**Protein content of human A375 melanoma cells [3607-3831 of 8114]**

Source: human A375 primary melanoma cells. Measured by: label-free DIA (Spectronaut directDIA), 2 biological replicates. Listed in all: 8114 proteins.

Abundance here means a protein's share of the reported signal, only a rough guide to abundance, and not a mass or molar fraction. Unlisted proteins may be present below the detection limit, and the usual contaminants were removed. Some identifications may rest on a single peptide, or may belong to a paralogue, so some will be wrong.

rank,symbol,protein_name,amount (ppm)
3607,EMC4,ER membrane protein complex subunit 4,31
3608,CDC26,Anaphase-promoting complex subunit CDC26,31
3609,MRPS18C,Small ribosomal subunit protein bS18m,31
3610,ATP6V1E2,V-type proton ATPase subunit E 2,31
3611,CBX8,Chromobox protein homolog 8,31
3612,CUSTOS,Protein CUSTOS,31
3613,DLC1,Rho GTPase-activating protein 7,31
3614,YJU2,Splicing factor YJU2,31
3615,MT2A,Metallothionein-2,31
3616,HMG20A,High mobility group protein 20A,31
3617,FECH,"Ferrochelatase, mitochondrial",31
3618,LRP2,Low-density lipoprotein receptor-related protein 2,31
3619,SDF2,Stromal cell-derived factor 2,31
3620,CMTM7,CKLF-like MARVEL transmembrane domain-containing protein 7,31
3621,FHL3,Four and a half LIM domains protein 3,31
3622,MAP7D1,MAP7 domain-containing protein 1,31
3623,MAGOH,Protein mago nashi homolog,31
3624,SLC27A1,Long-chain fatty acid transport protein 1,31
3625,WDR46,WD repeat-containing protein 46,31
3626,CHD1L,Chromodomain-helicase-DNA-binding protein 1-like,31
3627,PLD2,Phospholipase D2,31
3628,CAAP1,Caspase activity and apoptosis inhibitor 1,31
3629,DDX51,ATP-dependent RNA helicase DDX51,31
3630,XRN1,5'-3' exoribonuclease 1,31
3631,MIEF1,Mitochondrial ribosome and complex I assembly factor AltMIEF1,31
3632,RIOX1,Ribosomal oxygenase 1,31
3633,MRPL30,Large ribosomal subunit protein uL30m,31
3634,NISCH,Nischarin,30
3635,AKR1C2,Aldo-keto reductase family 1 member C2,30
3636,PPP6R1,Serine/threonine-protein phosphatase 6 regulatory subunit 1,30
3637,BUD13,BUD13 homolog,30
3638,DNAAF10,Dynein axonemal assembly factor 10,30
3639,HSDL1,Inactive hydroxysteroid dehydrogenase-like protein 1,30
3640,MOCS2,Molybdopterin synthase catalytic subunit,30
3641,NME7,Nucleoside diphosphate kinase homolog 7,30
3642,XPO6,Exportin-6,30
3643,NUDT16,U8 snoRNA-decapping enzyme,30
3644,AFAP1,Actin filament-associated protein 1,30
3645,DHX29,ATP-dependent RNA helicase DHX29,30
3646,DHCR7,7-dehydrocholesterol reductase,30
3647,NAGLU,Alpha-N-acetylglucosaminidase,30
3648,ACOX3,Peroxisomal acyl-coenzyme A oxidase 3,30
3649,RBM3,RNA-binding protein 3,30
3650,MAPDA,N6-Methyl-AMP deaminase,30
3651,ARHGEF40,Rho guanine nucleotide exchange factor 40,30
3652,SACS,Sacsin,30
3653,NSMCE3,Non-structural maintenance of chromosomes element 3 homolog,30
3654,MFN2,Mitofusin-2,30
3655,QTRT2,Queuine tRNA-ribosyltransferase accessory subunit 2,30
3656,PSEN1,Presenilin-1,30
3657,GEMIN7,Gem-associated protein 7,30
3658,COG5,Conserved oligomeric Golgi complex subunit 5,30
3659,PIK3R1,Phosphatidylinositol 3-kinase regulatory subunit alpha,30
3660,POLR3E,DNA-directed RNA polymerase III subunit RPC5,30
3661,PHPT1,14 kDa phosphohistidine phosphatase,30
3662,RAB5B,Ras-related protein Rab-5B,30
3663,POLR3G,DNA-directed RNA polymerase III subunit RPC7,30
3664,SZRD1,SUZ RNA-binding domain-containing,30
3665,GPHN,Gephyrin,30
3666,RRAS,Ras-related protein R-Ras,30
3667,APPL2,DCC-interacting protein 13-beta,30
3668,INTS9,Integrator complex subunit 9,30
3669,SRC,Proto-oncogene tyrosine-protein kinase Src,30
3670,COG7,Conserved oligomeric Golgi complex subunit 7,30
3671,ISOC2,Isochorismatase domain-containing protein 2,30
3672,AGPAT5,1-acyl-sn-glycerol-3-phosphate acyltransferase epsilon,30
3673,CLK3,Dual specificity protein kinase CLK3,30
3674,GULP1,PTB domain-containing engulfment adapter protein 1,30
3675,WDR4,tRNA (guanine-N(7)-)-methyltransferase non-catalytic subunit WDR4,30
3676,LAD1,Ladinin-1,30
3677,METTL16,RNA N(6)-adenosine-methyltransferase METTL16,30
3678,DDX49,Probable ATP-dependent RNA helicase DDX49,30
3679,GABPA,GA-binding protein alpha chain,30
3680,DDX59,Probable ATP-dependent RNA helicase DDX59,30
3681,MAP2K4,Dual specificity mitogen-activated protein kinase kinase 4,30
3682,SYNPO,Synaptopodin,30
3683,FCF1,rRNA-processing protein FCF1 homolog,30
3684,APOOL,MICOS complex subunit MIC27,30
3685,DYNLL2,"Dynein light chain 2, cytoplasmic",30
3686,CEP41,Centrosomal protein of 41 kDa,30
3687,EMC6,ER membrane protein complex subunit 6,30
3688,MAGT1,Dolichyl-diphosphooligosaccharide--protein glycosyltransferase subunit MAGT1,30
3689,GNG5,Guanine nucleotide-binding protein G(I)/G(S)/G(O) subunit gamma-5,30
3690,NEDD4L,E3 ubiquitin-protein ligase NEDD4-like,30
3691,FKBP15,FK506-binding protein 15,30
3692,NOL7,U3 small nucleolar RNA-associated protein NOL7,29
3693,YTHDC2,3'-5' RNA helicase YTHDC2,29
3694,MPHOSPH8,M-phase phosphoprotein 8,29
3695,AGTRAP,Type-1 angiotensin II receptor-associated protein,29
3696,SPOUT1,28S rRNA (uridine-N(3))-methyltransferase,29
3697,CCDC137,Coiled-coil domain-containing protein 137,29
3698,HMG20B,SWI/SNF-related matrix-associated actin-dependent regulator of chromatin subfamily E member 1-related,29
3699,SNCA,Alpha-synuclein,29
3700,OCRL,Inositol polyphosphate 5-phosphatase OCRL,29
3701,NPEPL1,Probable aminopeptidase NPEPL1,29
3702,KNOP1,Lysine-rich nucleolar protein 1,29
3703,SLIT1,Slit homolog 1 protein,29
3704,TMEM97,Sigma intracellular receptor 2,29
3705,ZMYM2,Zinc finger MYM-type protein 2,29
3706,METTL1,tRNA (guanine-N(7)-)-methyltransferase,29
3707,SACM1L,Phosphatidylinositol-3-phosphatase SAC1,29
3708,IVNS1ABP,Influenza virus NS1A-binding protein,29
3709,ERAP2,Endoplasmic reticulum aminopeptidase 2,29
3710,KDM5C,Lysine-specific demethylase 5C,29
3711,MRPL27,Large ribosomal subunit protein bL27m,29
3712,PABIR2,PABIR family member 2,29
3713,SCPEP1,Retinoid-inducible serine carboxypeptidase,29
3714,PPP1R11,E3 ubiquitin-protein ligase PPP1R11,29
3715,SNX17,Sorting nexin-17,29
3716,MRPL10,Large ribosomal subunit protein uL10m,29
3717,PPP1R12C,Protein phosphatase 1 regulatory subunit 12C,29
3718,ANKZF1,tRNA endonuclease ANKZF1,29
3719,CBLL1,E3 ubiquitin-protein ligase Hakai,29
3720,KYAT1,Kynurenine--oxoglutarate transaminase 1,29
3721,AMOTL1,Angiomotin-like protein 1,29
3722,GOLGA2,Golgin subfamily A member 2,29
3723,AGPAT1,1-acyl-sn-glycerol-3-phosphate acyltransferase alpha,29
3724,CYP27A1,"Sterol 26-hydroxylase, mitochondrial",29
3725,RAF1,RAF proto-oncogene serine/threonine-protein kinase,29
3726,NQO2,Ribosyldihydronicotinamide dehydrogenase [quinone],29
3727,CLASP2,CLIP-associating protein 2,29
3728,RANBP9,Ran-binding protein 9,29
3729,PIGT,GPI-anchor transamidase component PIGT,29
3730,VPS51,Vacuolar protein sorting-associated protein 51 homolog,29
3731,ELOA,Elongin-A,29
3732,LRWD1,Leucine-rich repeat and WD repeat-containing protein 1,29
3733,TRMT5,tRNA (guanine(37)-N(1))-methyltransferase,29
3734,AHR,Aryl hydrocarbon receptor,29
3735,TAB1,TGF-beta-activated kinase 1 and MAP3K7-binding protein 1,29
3736,RAB11A,Ras-related protein Rab-11A,29
3737,TST,Thiosulfate sulfurtransferase,29
3738,CAP2,Adenylyl cyclase-associated protein 2,29
3739,FADD,FAS-associated death domain protein,29
3740,CFAP298,Cilia- and flagella-associated protein 298,29
3741,ABCB6,ATP-binding cassette sub-family B member 6,29
3742,RIN1,Ras and Rab interactor 1,29
3743,GLA,Alpha-galactosidase A,29
3744,GTF2H4,General transcription factor IIH subunit 4,29
3745,ROCK1,Rho-associated protein kinase 1,29
3746,HLA-DPB1,"HLA class II histocompatibility antigen, DP beta 1 chain",29
3747,WARS2,"Tryptophan--tRNA ligase, mitochondrial",29
3748,WDR6,tRNA (34-2'-O)-methyltransferase regulator WDR6,29
3749,MED15,Mediator of RNA polymerase II transcription subunit 15,29
3750,DCAF6,DDB1- and CUL4-associated factor 6,29
3751,ARAP1,"Arf-GAP with Rho-GAP domain, ANK repeat and PH domain-containing protein 1",29
3752,ENDOD1,Endonuclease domain-containing 1 protein,29
3753,TBCEL,Tubulin-specific chaperone cofactor E-like protein,29
3754,RGS10,Regulator of G-protein signaling 10,28
3755,ZFP91,E3 ubiquitin-protein ligase ZFP91,28
3756,MARVELD1,MARVEL domain-containing protein 1,28
3757,LAMTOR4,Ragulator complex protein LAMTOR4,28
3758,SAP130,Histone deacetylase complex subunit SAP130,28
3759,POLR2M,"DNA-directed RNA polymerase II subunit GRINL1A, isoforms 4/5",28
3760,TRIM2,Tripartite motif-containing protein 2,28
3761,EPHX1,Epoxide hydrolase 1,28
3762,OGFOD1,Prolyl 3-hydroxylase OGFOD1,28
3763,POLD4,DNA polymerase delta subunit 4,28
3764,TMEM115,Transmembrane protein 115,28
3765,IGF1R,Insulin-like growth factor 1 receptor,28
3766,GTF3C3,General transcription factor 3C polypeptide 3,28
3767,TASOR,Protein TASOR,28
3768,KGD4,Alpha-ketoglutarate dehydrogenase component 4,28
3769,NUB1,NEDD8 ultimate buster 1,28
3770,ASDURF,ASNSD1 upstream open reading frame protein,28
3771,MRPL48,Large ribosomal subunit protein mL48,28
3772,IPO11,Importin-11,28
3773,CCNT1,Cyclin-T1,28
3774,DENND4C,DENN domain-containing protein 4C,28
3775,FRYL,Protein furry homolog-like,28
3776,RGPD1/RGPD2,RANBP2-like and GRIP domain-containing protein 1,28
3777,BRAP,BRCA1-associated protein,28
3778,TMX4,Thioredoxin-related transmembrane protein 4,28
3779,TECR,Very-long-chain enoyl-CoA reductase,28
3780,TRAPPC2L,Trafficking protein particle complex subunit 2-like protein,28
3781,UBR7,Putative E3 ubiquitin-protein ligase UBR7,28
3782,MCU,"Calcium uniporter protein, mitochondrial",28
3783,ZCCHC3,Zinc finger CCHC domain-containing protein 3,28
3784,COG3,Conserved oligomeric Golgi complex subunit 3,28
3785,DUSP3,Dual specificity protein phosphatase 3,28
3786,GRK2,Beta-adrenergic receptor kinase 1,28
3787,PLEKHO2,Pleckstrin homology domain-containing family O member 2,28
3788,SORBS2,Sorbin and SH3 domain-containing protein 2,28
3789,DNAJC2,DnaJ homolog subfamily C member 2,28
3790,POLR3D,DNA-directed RNA polymerase III subunit RPC4,28
3791,BRI3BP,BRI3-binding protein,28
3792,DERL2,Derlin-2,28
3793,BOLA3,BolA-like protein 3,28
3794,POLR2D,DNA-directed RNA polymerase II subunit RPB4,28
3795,ADAM10,Disintegrin and metalloproteinase domain-containing protein 10,28
3796,MED24,Mediator of RNA polymerase II transcription subunit 24,28
3797,RBM7,RNA-binding protein 7,28
3798,BLNK,B-cell linker protein,28
3799,CTDP1,RNA polymerase II subunit A C-terminal domain phosphatase,28
3800,PEX5,Peroxisomal targeting signal 1 receptor,28
3801,CTAGE8/CTAGE4,cTAGE family member 8,28
3802,SLC35E1,Solute carrier family 35 member E1,28
3803,S100A3,Protein S100-A3,28
3804,PRKD1,Serine/threonine-protein kinase D1,28
3805,BIN3,Bridging integrator 3,28
3806,INTS10,Integrator complex subunit 10,28
3807,SSH3,Protein phosphatase Slingshot homolog 3,28
3808,LEMD2,LEM domain-containing protein 2,28
3809,ACTA2,"Actin, aortic smooth muscle",28
3810,RBBP6,E3 ubiquitin-protein ligase RBBP6,28
3811,ASF1B,Histone chaperone ASF1B,28
3812,BPGM,Bisphosphoglycerate mutase,28
3813,COMMD5,COMM domain-containing protein 5,28
3814,RIPK1,Receptor-interacting serine/threonine-protein kinase 1,28
3815,COMMD3,COMM domain-containing protein 3,28
3816,RMC1,Regulator of MON1-CCZ1 complex,28
3817,GTF2H2/GTF2H2C,General transcription factor IIH subunit 2,28
3818,ANAPC7,Anaphase-promoting complex subunit 7,28
3819,TMEM230,Transmembrane protein 230,28
3820,WBP4,WW domain-binding protein 4,28
3821,LTN1,E3 ubiquitin-protein ligase listerin,28
3822,RAP2A,Ras-related protein Rap-2a,28
3823,CHMP7,Charged multivesicular body protein 7,28
3824,NIBAN1,Protein Niban 1,28
3825,CD276,CD276 antigen,28
3826,NSL1,Kinetochore-associated protein NSL1 homolog,28
3827,MTFR1,Mitochondrial fission regulator 1,28
3828,TACO1,Translational activator of cytochrome c oxidase 1,28
3829,KIFBP,KIF-binding protein,28
3830,GNG7,Guanine nucleotide-binding protein G(I)/G(S)/G(O) subunit gamma-7,28
3831,VPS50,Syndetin,28